## Culture supernatant proteins of Amycolatopsis sp. ATCC 39116 after one day in M9 medium (rows 1–241 of 483)

Amycolatopsis sp. ATCC 39116 is an actinomycete studied for its ability to degrade lignin-derived aromatics. Here it was grown for one day in M9 minimal salts medium. The cell-free culture supernatant, which holds secreted proteins and material released from cells, was analysed by label-free LC-MS/MS.

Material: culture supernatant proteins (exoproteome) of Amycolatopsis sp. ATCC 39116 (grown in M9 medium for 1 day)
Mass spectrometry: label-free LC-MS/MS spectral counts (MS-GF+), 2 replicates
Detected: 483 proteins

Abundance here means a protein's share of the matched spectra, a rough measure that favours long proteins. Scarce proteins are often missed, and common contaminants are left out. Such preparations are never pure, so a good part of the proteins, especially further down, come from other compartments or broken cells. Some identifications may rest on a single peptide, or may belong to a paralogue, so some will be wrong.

1. WP_020421963.1 – peptidase S8: 14%
2. WP_020420338.1 – hypothetical protein: 11%
3. WP_020422662.1 – hypothetical protein: 6.1%
4. WP_020422345.1 – gamma-glutamyltransferase: 5.7%
5. WP_051123655.1 – metallophosphatase: 2.2%
6. WP_020421411.1 – lysozyme: 1.8%
7. WP_020420028.1 – amidase: 1.6%
8. WP_027936324.1 – dihydrolipoyl dehydrogenase: 1.5%
9. WP_027936300.1 – isoquinoline 1-oxidoreductase: 1.5%
10. WP_020416476.1 – hypothetical protein: 1.4%
11. WP_020422486.1 – glucan 1,4-alpha-glucosidase: 1.3%
12. WP_020418187.1 – serine protease: 1.1%
13. WP_020422261.1 – peptidase: 1.1%
14. WP_020416844.1 – membrane protein: 1%
15. WP_020422429.1 – hypothetical protein: 1%
16. WP_020422443.1 – hypothetical protein: 0.9%
17. WP_020420408.1 – hypothetical protein: 0.89%
18. WP_027933879.1 – amidohydrolase: 0.74%
19. WP_020421215.1 – hypothetical protein: 0.72%
20. WP_051123486.1 – metallophosphoesterase: 0.66%
21. WP_017985168.1 – superoxide dismutase: 0.64%
22. WP_027936173.1 – peptidase: 0.63%
23. WP_020417981.1 – beta-glucosidase: 0.61%
24. WP_020419860.1 – hypothetical protein: 0.56%
25. WP_020418837.1 – 6-phosphofructokinase: 0.56%
26. WP_020420413.1 – reactive intermediate/imine deaminase: 0.55%
27. WP_020419443.1 – transglycosylase: 0.55%
28. WP_020416854.1 – type II citrate synthase: 0.55%
29. WP_020418836.1 – chitinase: 0.51%
30. WP_020416572.1 – sulfite reductase: 0.47%
31. WP_051123672.1 – cell division protein FtsI: 0.46%
32. WP_020422290.1 – ABC transporter substrate-binding protein: 0.46%
33. WP_027935898.1 – aminopeptidase N: 0.45%
34. WP_020421291.1 – transaldolase: 0.44%
35. WP_027936162.1 – type VII secretion protein: 0.43%
36. WP_020422303.1 – membrane protein: 0.42%
37. WP_020418862.1 – rhamnose isomerase: 0.41%
38. WP_017986646.1 – type VII secretion protein: 0.41%
39. WP_020418452.1 – hydrolase: 0.41%
40. WP_051123597.1 – hypothetical protein: 0.4%
41. WP_027935931.1 – lipase: 0.4%
42. WP_020420345.1 – hypothetical protein: 0.39%
43. WP_020421773.1 – isocitrate dehydrogenase: 0.38%
44. WP_020419666.1 – peptidase: 0.38%
45. WP_020419389.1 – serine protease: 0.38%
46. WP_020420420.1 – peptidase: 0.36%
47. WP_020419159.1 – catalase/hydroperoxidase HPI(I): 0.35%
48. WP_027936205.1 – hypothetical protein: 0.33%
49. WP_020418259.1 – 6-phosphogluconate dehydrogenase: 0.33%
50. WP_020418119.1 – malate synthase: 0.31%
51. WP_027935636.1 – glycoside hydrolase family 1: 0.29%
52. WP_020416235.1 – 6-phosphogluconate dehydrogenase: 0.29%
53. WP_020420280.1 – 2-isopropylmalate synthase: 0.29%
54. WP_017987460.1 – ketol-acid reductoisomerase: 0.28%
55. WP_020416190.1 – hypothetical protein: 0.28%
56. WP_020422999.1 – hypothetical protein: 0.27%
57. WP_020422672.1 – potassium transporter: 0.24%
58. WP_020423334.1 – serine protease: 0.24%
59. WP_020420395.1 – Zn-dependent hydrolase: 0.24%
60. WP_020421298.1 – phosphoglycerate kinase: 0.24%
61. WP_051123533.1 – hypothetical protein: 0.23%
62. WP_020423443.1 – superoxide dismutase: 0.23%
63. WP_020418454.1 – flagellar basal body protein FliL: 0.23%
64. WP_039791258.1 – sugar dehydrogenase: 0.23%
65. WP_020420503.1 – hypothetical protein: 0.23%
66. WP_020420153.1 – hypothetical protein: 0.22%
67. WP_020418283.1 – transpeptidase: 0.22%
68. WP_027936077.1 – ribose-phosphate pyrophosphokinase: 0.22%
69. WP_020419278.1 – hypothetical protein: 0.21%
70. WP_020420592.1 – 1-pyrroline-5-carboxylate dehydrogenase: 0.21%
71. WP_020420257.1 – hypothetical protein: 0.21%
72. WP_017986611.1 – 30S ribosomal protein S3: 0.2%
73. WP_020421448.1 – LytR family transcriptional regulator: 0.2%
74. WP_027936535.1 – peptidase S8: 0.19%
75. WP_020418307.1 – hypothetical protein: 0.19%
76. WP_020417836.1 – acetyltransferase: 0.19%
77. WP_020419643.1 – hypothetical protein: 0.18%
78. WP_020418863.1 – short-chain dehydrogenase: 0.18%
79. WP_020420254.1 – aldehyde dehydrogenase: 0.18%
80. WP_020416557.1 – molecular chaperone GroES: 0.18%
81. WP_020417539.1 – aspartate aminotransferase: 0.18%
82. WP_020421290.1 – transketolase: 0.16%
83. WP_020418864.1 – arabinose isomerase: 0.16%
84. WP_020420752.1 – trigger factor: 0.16%
85. WP_051123596.1 – hypothetical protein: 0.16%
86. WP_020416255.1 – hypothetical protein: 0.15%
87. WP_020416354.1 – ABC transporter substrate-binding protein: 0.15%
88. WP_020417612.1 – urocanate hydratase: 0.15%
89. WP_020423474.1 – hypothetical protein: 0.15%
90. WP_020421406.1 – phosphoribosylglycinamide synthetase: 0.15%
91. WP_017981223.1 – hypothetical protein: 0.15%
92. WP_020417364.1 – amidohydrolase: 0.15%
93. WP_020416376.1 – bacterioferritin: 0.15%
94. WP_020420634.1 – sugar ABC transporter substrate-binding protein: 0.15%
95. WP_020415999.1 – leucyl aminopeptidase: 0.14%
96. WP_020417626.1 – multidrug ABC transporter ATP-binding protein: 0.14%
97. WP_027932281.1 – glutamine synthetase: 0.14%
98. WP_027931380.1 – sugar ABC transporter substrate-binding protein: 0.14%
99. WP_020419698.1 – hydrolase: 0.14%
100. WP_020420346.1 – beta-N-acetylhexosaminidase: 0.14%
101. WP_017984507.1 – alcohol dehydrogenase: 0.14%
102. WP_026153757.1 – 50S ribosomal protein L2: 0.14%
103. WP_020421487.1 – hypothetical protein: 0.14%
104. WP_020418092.1 – hypothetical protein: 0.13%
105. WP_020421874.1 – branched-chain amino acid aminotransferase: 0.13%
106. WP_017984727.1 – S-adenosyl-L-homocysteine hydrolase: 0.13%
107. WP_017985518.1 – ferritin: 0.13%
108. WP_020422864.1 – hypothetical protein: 0.13%
109. WP_020422791.1 – proteasome subunit beta: 0.13%
110. WP_020416957.1 – molecular chaperone GroEL: 0.12%
111. WP_020422649.1 – hypothetical protein: 0.12%
112. WP_020419534.1 – alpha/beta hydrolase: 0.12%
113. WP_020421858.1 – hydrolase Nlp/P60: 0.12%
114. WP_020421944.1 – glucose dehydrogenase: 0.12%
115. WP_020422668.1 – hypothetical protein: 0.12%
116. WP_020420339.1 – acetyl-CoA synthetase: 0.12%
117. WP_020422535.1 – short-chain dehydrogenase: 0.12%
118. WP_020420798.1 – ribonuclease E: 0.12%
119. WP_027936337.1 – glyceraldehyde-3-phosphate dehydrogenase: 0.11%
120. WP_020421029.1 – isoquinoline 1-oxidoreductase subunit alpha: 0.11%
121. WP_027936435.1 – cytochrome C oxidase subunit II: 0.11%
122. WP_027935719.1 – trehalose phosphatase: 0.11%
123. WP_020419573.1 – transpeptidase: 0.11%
124. WP_020419557.1 – membrane protein: 0.11%
125. WP_020417973.1 – hypothetical protein: 0.11%
126. WP_020417562.1 – elongation factor G: 0.11%
127. WP_020417867.1 – transglycosylase: 0.11%
128. WP_020423437.1 – peptidase S1: 0.11%
129. WP_020421082.1 – prolyl oligopeptidase: 0.11%
130. WP_020416681.1 – hypothetical protein: 0.11%
131. WP_027935897.1 – NAD-glutamate dehydrogenase: 0.1%
132. WP_020423082.1 – hypothetical protein: 0.1%
133. WP_020422396.1 – hypothetical protein: 0.1%
134. WP_020422069.1 – polynucleotide phosphorylase: 0.1%
135. WP_020417084.1 – ATP-dependent Clp protease ATP-binding protein: 0.1%
136. WP_020417790.1 – F0F1 ATP synthase subunit alpha: 0.1%
137. WP_020421345.1 – hypothetical protein: 0.1%
138. WP_020421437.1 – hypothetical protein: 0.1%
139. WP_017988058.1 – 30S ribosomal protein S1: 0.1%
140. WP_020421430.1 – 4-amino-4-deoxychorismate lyase: 0.097%
141. WP_027936340.1 – acetyl-CoA carboxylase: 0.097%
142. WP_020421880.1 – dihydrolipoamide dehydrogenase: 0.096%
143. WP_020421068.1 – hypothetical protein: 0.094%
144. WP_020420438.1 – FAD-binding protein: 0.091%
145. WP_020421440.1 – ABC transporter substrate-binding protein: 0.091%
146. WP_020421793.1 – ABC transporter substrate-binding protein: 0.091%
147. WP_020421580.1 – beta-N-acetylhexosaminidase: 0.091%
148. WP_017987310.1 – ATP synthase subunit beta: 0.09%
149. WP_020418518.1 – transporter: 0.089%
150. WP_017986770.1 – succinate dehydrogenase: 0.086%
151. WP_020419757.1 – metalloprotease: 0.086%
152. WP_020420469.1 – O-acetylhomoserine aminocarboxypropyltransferase: 0.086%
153. WP_020422266.1 – hypothetical protein: 0.085%
154. WP_020420041.1 – inosine-5-monophosphate dehydrogenase: 0.085%
155. WP_017984121.1 – acyl carrier protein: 0.085%
156. WP_020422119.1 – aspartyl-tRNA synthetase: 0.085%
157. WP_020423338.1 – hypothetical protein: 0.085%
158. WP_020422510.1 – prolyl-tRNA synthetase: 0.081%
159. WP_017984665.1 – acetyl-CoA carboxylase subunit beta: 0.08%
160. WP_020420705.1 – preprotein translocase subunit YajC: 0.08%
161. WP_017986835.1 – methylmalonyl-CoA carboxyltransferase: 0.079%
162. WP_020421292.1 – glucose-6-phosphate isomerase: 0.079%
163. WP_020416498.1 – carboxymethylenebutenolidase: 0.079%
164. WP_020419391.1 – hypothetical protein: 0.079%
165. WP_020416879.1 – phosphoserine aminotransferase: 0.078%
166. WP_020420378.1 – hypothetical protein: 0.078%
167. WP_020420775.1 – valine--tRNA ligase: 0.076%
168. WP_020422190.1 – F420-dependent glucose-6-phosphate dehydrogenase: 0.075%
169. WP_020421929.1 – acid phosphatase: 0.075%
170. WP_017986898.1 – DNA-binding protein: 0.074%
171. WP_020421854.1 – cytochrome P450: 0.074%
172. WP_020423405.1 – alpha-ketoglutarate decarboxylase: 0.074%
173. WP_026153557.1 – HAD family hydrolase: 0.073%
174. WP_039791739.1 – peptide ABC transporter substrate-binding protein: 0.073%
175. WP_020417557.1 – DNA-directed RNA polymerase subunit beta': 0.069%
176. WP_020422434.1 – hypothetical protein: 0.069%
177. WP_020416353.1 – peptidase M20: 0.069%
178. WP_020422849.1 – enoyl-CoA hydratase: 0.069%
179. WP_020417774.1 – diaminopimelate decarboxylase: 0.069%
180. WP_020422273.1 – amino acid permease: 0.069%
181. WP_026153251.1 – glyoxalase: 0.068%
182. WP_017986409.1 – bifunctional uroporphyrinogen-III C-methyltransferase/uroporphyrinogen-III synthase: 0.068%
183. WP_017983668.1 – hypothetical protein: 0.068%
184. WP_020422671.1 – hypothetical protein: 0.068%
185. WP_020420921.1 – MaoC family dehydratase: 0.068%
186. WP_027936420.1 – adenosine deaminase: 0.068%
187. WP_020420765.1 – glyoxalase: 0.068%
188. WP_020423489.1 – hypothetical protein: 0.068%
189. WP_020421386.1 – adenylosuccinate lyase: 0.068%
190. WP_020423404.1 – hypothetical protein: 0.067%
191. WP_027935789.1 – DNA-directed RNA polymerase subunit beta: 0.065%
192. WP_020419483.1 – hypothetical protein: 0.063%
193. WP_020418772.1 – hydrolase: 0.063%
194. WP_017986964.1 – molybdopterin biosynthesis protein MoeZ: 0.063%
195. WP_020418156.1 – signal peptidase I: 0.063%
196. WP_020418455.1 – aconitate hydratase: 0.063%
197. WP_017983127.1 – MBL fold metallo-hydrolase: 0.063%
198. WP_027936630.1 – aminotransferase class V: 0.063%
199. WP_020418873.1 – hypothetical protein: 0.063%
200. WP_020423159.1 – isoleucyl-tRNA synthetase: 0.063%
201. WP_027936172.1 – hypothetical protein: 0.063%
202. WP_020420069.1 – hypothetical protein: 0.063%
203. WP_020422338.1 – 6,7-dimethyl-8-ribityllumazine synthase: 0.062%
204. WP_027935993.1 – pyruvate kinase: 0.062%
205. WP_020422282.1 – phosphomannomutase: 0.062%
206. WP_039791960.1 – pyridine nucleotide-disulfide oxidoreductase: 0.062%
207. WP_020421871.1 – aldo/keto reductase: 0.062%
208. WP_020421492.1 – cystathionine gamma-synthase: 0.062%
209. WP_020417819.1 – dihydroxyacetone kinase: 0.062%
210. WP_027936288.1 – GDP-mannose pyrophosphorylase: 0.062%
211. WP_020421410.1 – hypothetical protein: 0.062%
212. WP_020422490.1 – pyruvate dehydrogenase E1: 0.062%
213. WP_027936607.1 – feruloyl esterase: 0.058%
214. WP_020420780.1 – GDSL family lipase: 0.058%
215. WP_020420418.1 – phenylalanine--tRNA ligase subunit beta: 0.057%
216. WP_020421607.1 – large conductance mechanosensitive channel protein MscL: 0.057%
217. WP_020422667.1 – DNA topoisomerase I: 0.057%
218. WP_020422646.1 – cell division protein FtsH: 0.057%
219. WP_020417772.1 – hypothetical protein: 0.057%
220. WP_017982463.1 – ubiquitin: 0.057%
221. WP_020421435.1 – thiosulfate sulfurtransferase: 0.057%
222. WP_051123567.1 – hypothetical protein: 0.057%
223. WP_027932495.1 – purine nucleoside phosphorylase: 0.056%
224. WP_020422875.1 – hypothetical protein: 0.056%
225. WP_020417430.1 – geranylgeranyl pyrophosphate synthase: 0.052%
226. WP_017987306.1 – F0F1 ATP synthase subunit B: 0.052%
227. WP_027936444.1 – adenosylmethionine-8-amino-7-oxononanoate aminotransferase: 0.051%
228. WP_020421074.1 – UDP-glucose 4-epimerase: 0.051%
229. WP_020417966.1 – peptidase M3: 0.051%
230. WP_017983710.1: 0.051%
231. WP_051123475.1 – UDP-galactopyranose mutase: 0.051%
232. WP_020417901.1 – dihydrodipicolinate synthase: 0.051%
233. WP_020419607.1 – ABC transporter substrate-binding protein: 0.051%
234. WP_020417939.1 – acyl-peptide hydrolase: 0.051%
235. WP_020416318.1 – glycine/betaine ABC transporter substrate-binding protein: 0.051%
236. WP_027935823.1 – arginyl-tRNA synthetase: 0.046%
237. WP_027936404.1 – phosphodiesterase: 0.046%
238. WP_020420568.1 – xylose isomerase: 0.046%
239. WP_020416229.1 – protein translocase component YidC: 0.046%
240. WP_020419665.1 – GCN5 family acetyltransferase: 0.046%
241. WP_020422654.1 – hypothetical protein: 0.046%

A subtilisin-like S8 peptidase, gamma-glutamyltransferase, lysozyme, amidase and other peptidases and glycoside hydrolases lead the list, which is typical of a secreted fraction. Type VII secretion proteins are also present. Cytoplasmic enzymes such as dihydrolipoyl dehydrogenase and citrate synthase probably come from cell lysis.